Rattus norvegicus Clustered mitochondria protein homolog (Cluh)

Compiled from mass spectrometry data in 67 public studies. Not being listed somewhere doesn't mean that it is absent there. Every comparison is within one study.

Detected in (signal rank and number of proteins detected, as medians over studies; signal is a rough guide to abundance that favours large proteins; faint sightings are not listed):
- primitive heart tube — no. 500 of 7100 (1 study)
- heart left ventricle — no. 360 of 3300 (4 studies, 310 to 920)
- cardiomyocytes — no. 450 of 4200 (2 studies, 340 to 560)
- left ventricle — no. 580 of 5400 (1 study)
- right ventricle — no. 600 of 5300 (1 study)
- neurointermediate lobe of pituitary — no. 760 of 7400 (2 studies, 640 to 880)
- left atrium — no. 810 of 5600 (1 study)
- right atrium — no. 840 of 5700 (1 study)
- heart primordium — no. 990 of 7200 (1 study)
- spermatids — no. 810 of 4200 (1 study)
- spermatocytes — no. 880 of 4300 (1 study)
- heart — no. 890 of 4200 (9 studies, middle half 750 to 1000)
- liver — no. 880 of 3500 (9 studies, middle half 810 to 940)
- kidney — no. 1300 of 6200 (4 studies, 820 to 1500)
- PC12 cells — no. 1000 of 3900 (1 study)
- Sertoli cells — no. 1100 of 4400 (1 study)
- nucleus accumbens — no. 1300 of 5900 (2 studies, 1300 to 1400)
- INS-1 cells — no. 1300 of 5000 (1 study)
- primary hepatocytes — no. 850 of 2200 (1 study)
- cardiomyocyte-neuron co-culture — no. 1000 of 2500 (1 study)
- cardiac fibroblasts — no. 1100 of 2800 (1 study)
- medial prefrontal cortex — no. 1400 of 4500 (1 study)
- hippocampus — no. 1600 of 5600 (5 studies, 1100 to 2900)
- skeletal muscle — no. 1300 of 3400 (1 study)
- RCS cells — no. 1400 of 3400 (1 study)
- frontal cortex — no. 1800 of 5800 (2 studies, 1300 to 2300)
- kidney tubules — no. 1800 of 5900 (1 study)
- cortical neurons — no. 1700 of 4700 (1 study)
- brain — no. 1700 of 3900 (3 studies, 1000 to 3500)
- oligodendrocyte precursor cells — no. 1600 of 3400 (1 study)
- ovary — no. 1400 of 2400 (1 study)
- cerebellar white matter — no. 2100 of 4900 (1 study)
- astrocytes — no. 1800 of 3700 (1 study)
- INS-1E cells — no. 2400 of 6300 (2 studies, 1600 to 3200)
- NR8383 cells — no. 2400 of 6000 (1 study)
- testis — no. 2000 of 4400 (2 studies, 1900 to 2200)
- submandibular gland — no. 2200 of 4700 (1 study)
- trigeminal ganglion — no. 2300 of 4800 (1 study)
- spinal cord — no. 2700 of 6700 (2 studies, 2000 to 3400)
- cerebellum molecular layer — no. 2400 of 5100 (1 study)
- prostate — no. 2100 of 3900 (1 study)
- medial amygdala — no. 2300 of 4500 (1 study)
- glomerulus — no. 3000 of 6200 (1 study)
- cultured neuronal cells — no. 3000 of 6300 (1 study)
- R28 cells — no. 2600 of 4200 (1 study)
- cerebral cortex — no. 2600 of 3900 (1 study)
- thymus — no. 2600 of 3800 (1 study)

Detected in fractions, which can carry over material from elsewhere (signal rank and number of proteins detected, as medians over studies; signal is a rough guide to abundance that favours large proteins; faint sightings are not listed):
- INS-1E cells, cytoplasm — no. 1700 of 6800 (1 study)
- frontal cortex, synaptosomes — no. 1900 of 6700 (1 study)

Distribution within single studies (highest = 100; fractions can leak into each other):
- kidney 100, skeletal muscle 59, testis 41, lung 12
- fractions of INS-1E cells: cytoplasm 100, whole 37, nucleus 13, membranes 9

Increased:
- membrane-enriched fraction of rat L6 myoblast cell line differentiated into myotubes; 7-day myotubes vs undifferentiated myoblasts: 1.3× (n=3)

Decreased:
- angiotumoroids of primary rat breast tumor cells co-cultured with adipose-derived microvascular fragments in low-attachment culture vs spheroids of rat adipose-derived microvascular fragments grown in low-attachment culture; angiotumoroid (tumor cells plus microvascular fragments) vs microvascular fragment spheroid: 1.5× (n=4)
- neonatal rat ventricular myocytes in culture; Tbx18 transduction vs GFP transduction: 1.3× (n=5)
- rat RCS chondrosarcoma cells; Torin1 vs untreated, wild type: 1.8× (n=4)
- rat RCS chondrosarcoma cells; Torin1 vs untreated, Fam134a knockout: 1.8× (n=4)

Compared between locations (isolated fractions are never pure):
- Rattus norvegicus; brain vs liver: 2.4× lower (n=3)
- Rattus norvegicus; cardiac fibroblasts vs cardiomyocytes: 3.2× lower (n=3)
- Rattus norvegicus INS-1E cells; cytoplasm vs total lysate: 2× higher (n=3)
- Rattus norvegicus INS-1E cells; membrane fraction vs total lysate: 4.7× lower (n=3)
- Rattus norvegicus INS-1E cells; nucleus vs total lysate: 2.9× lower (n=3)
- Rattus norvegicus; tubules vs glomeruli, after ex vivo perifusion: 3.2× higher (n=3)
- heart tissue of rats; left atrium vs left ventricle: 1.7× lower (n=3)
- Rattus norvegicus; lung vs kidney: 8.6× lower (n=4)
- heart tissue of rats; right atrium vs right ventricle: 1.8× lower (n=3)
- Rattus norvegicus; leg muscle vs kidney: 1.5× lower (n=4)
- Rattus norvegicus; testis vs kidney: 2.4× lower (n=4)
- Rattus norvegicus; testis vs liver: 1.7× lower (n=3)